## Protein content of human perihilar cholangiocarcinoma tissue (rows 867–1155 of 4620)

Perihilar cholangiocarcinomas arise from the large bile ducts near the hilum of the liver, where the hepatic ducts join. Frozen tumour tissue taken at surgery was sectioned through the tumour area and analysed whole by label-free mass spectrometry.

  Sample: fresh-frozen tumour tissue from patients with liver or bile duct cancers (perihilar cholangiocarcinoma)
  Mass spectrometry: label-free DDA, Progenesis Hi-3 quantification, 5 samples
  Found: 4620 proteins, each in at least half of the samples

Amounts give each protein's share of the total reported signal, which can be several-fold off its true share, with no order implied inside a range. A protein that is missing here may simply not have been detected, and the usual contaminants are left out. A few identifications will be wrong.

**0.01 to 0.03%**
  AADAC
  ACAA1
  ACAD9
  ADD1
  AGXT
  AKR1A1
  ALDH7A1
  ALDOC
  ALG5
  ALG9
  ALOX5
  ALOX5AP
  ANXA13
  APOC2
  APOOL
  ARHGDIB
  ARL8A
  ARL8B
  ARPC5
  ATP6V0A1
  ATP6V1B2
  ATP6V1G1
  AZU1
  B4GALT1
  BAK1
  BASP1
  BAX
  BCKDHA
  BPI
  BRI3BP
  C1R
  C4B
  C5
  CANT1
  CD82
  CDH17
  CDK5RAP3
  CDS2
  CES2
  CFB
  CLIP1
  CMPK1
  COL6A1
  COMMD1
  COPE
  CORO1B
  COX15
  CRIP2
  CTSB
  CTSZ
  CTTN
  CUTA
  CYBB
  CYP2S1
  CYP4F3
  DARS1
  DDAH2
  DDRGK1
  DDT
  DDX1
  DEK
  DHRS1
  DHRS7B
  DNAJB1
  DNAJC3
  DPP4
  DPYSL3
  DSG2
  EIF2S3
  EIF3B
  EIF3D
  EIF3L
  ELOVL1
  EMC1
  EMC2
  EMC4
  EMC7
  ENG
  ENPEP
  ERMP1
  ESRP1
  ETFDH
  FAHD1
  FAM3D
  FASN
  FKBP1A
  FKBP9
  FLOT1
  FLOT2
  FUS
  GAA
  GALNT7
  GC
  GDI1
  GHITM
  GLIPR2
  GLRX
  GNA13
  GOSR1
  GPI
  GTF2I
  H2AZ1
  H6PD
  HDGF
  HDLBP
  HIGD1A
  HIGD2A
  HLA-DPA1
  HNRNPAB
  HSD17B13
  HTATIP2
  IARS2
  IDH3A
  IKBIP
  IPO5
  IST1
  JAGN1
  KARS1
  KTN1
  LACTB
  LAMA4
  LAMP1
  LAMTOR1
  LAMTOR2
  LAMTOR3
  LAMTOR4
  LASP1
  LCN2
  LIMA1
  LNPEP
  LPGAT1
  LSS
  LY75
  MAN2A1
  MAPK3
  MARCKS
  MCU
  MFSD10
  MPC2
  MPV17
  MRC1
  MRPL50
  MRPS31
  MTCH1
  MTX1
  MYO1C
  NAP1L4
  NAPRT
  NDRG2
  NDUFA11
  NDUFA2
  NDUFA3
  NDUFA6
  NDUFAF2
  NDUFB1
  NDUFB10
  NDUFB5
  NDUFB6
  NDUFS6
  NECTIN2
  NIBAN2
  NID2
  NME1
  NMES1
  NPTN
  NSF
  NT5E
  OPA1
  PA2G4
  PABPC1
  PALLD
  PARK7
  PARVA
  PCBP1
  PCBP2
  PCYT1A
  PDCD6IP
  PDIA5
  PDLIM7
  PECR
  PFKP
  PIGK
  PIGR
  PLOD3
  PLS1
  PLS3
  PPP2CB
  PPT1
  PRAF2
  PREB
  PRKAR2A
  PRPF8
  PRRC1
  PSMA2
  PSMA6
  PSMA7
  PSMB4
  PSMC4
  PSMD12
  PSMD14
  PSME2
  PTGES2
  PTK7
  PTPN1
  PURA
  QPCTL
  RAB27A
  RAB27B
  RAB31
  RAB35
  RALB
  RAP2B
  RARS1
  RBBP4
  RBBP7
  RCN3
  RMDN3
  RNF121
  RPL17
  RPL21
  RPL23
  RPL26
  RPL36
  RPS14
  RPS20
  RPS21
  RSU1
  RTN3
  RUSF1
  SAR1B
  SCAMP4
  SCFD1
  SEC31A
  SELENOI
  SEPTIN2
  SEPTIN7
  SEPTIN9
  SF3A2
  SF3B1
  SF3B3
  SF3B4
  SGPL1
  SHMT2
  SLC12A2
  SLC25A10
  SLC25A46
  SLC39A11
  SMIM20
  SNAP23
  SNRNP200
  SNRNP70
  SNRPD2
  SNRPE
  SPCS1
  SPTLC2
  SRSF10
  SRSF2
  SRSF5
  SSR2
  STAB1
  STAT1
  STIP1
  STX12
  TAP2
  TBL2
  TFRC
  TIMM13
  TMCO1
  TMEM214
  TMX1
  TMX2
  TMX3
  TPM1
  TRAP1
  TRIM28
  TSPO
  TUBA4A
  TUBB6
  UBE2N
  UGT2B4
  VPS35
  WDR1
  WFS1
  XPO1
  YBX1
  YIF1A
  YIPF3
  YWHAH
  YWHAQ